**pknB (Protein kinase), Staphylococcus aureus**

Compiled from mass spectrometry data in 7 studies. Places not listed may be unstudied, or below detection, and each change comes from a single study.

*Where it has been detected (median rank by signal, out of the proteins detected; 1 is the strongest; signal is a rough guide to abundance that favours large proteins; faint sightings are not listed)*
  cultured cells; #570 of 1400 (6 studies, 540 to 880)

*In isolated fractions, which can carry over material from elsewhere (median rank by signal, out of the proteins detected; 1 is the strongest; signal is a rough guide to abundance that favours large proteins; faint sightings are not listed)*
  cultured cells, culture medium; #130 of 500 (1 study)

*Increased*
  6 h vs 3 h of growth, in secreted proteins from Staphylococcus aureus USA300 LAC cultures grown in TSB: 1.6x (n=4)
  growth on bovine serum vs growth on BHI, in Staphylococcus aureus JE2 (MRSA) cultures grown on agar: 1.7x (n=5)

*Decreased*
  Stk1 (pknB) disruption vs control sdrE disruption, in Staphylococcus aureus USA300 JE2 transposon mutants grown overnight in Todd Hewitt broth: quantified only in control (n=4)
  growth in milk vs growth on bovine serum, in Staphylococcus aureus JE2 (MRSA) cultures grown on agar: 1.8x (n=5)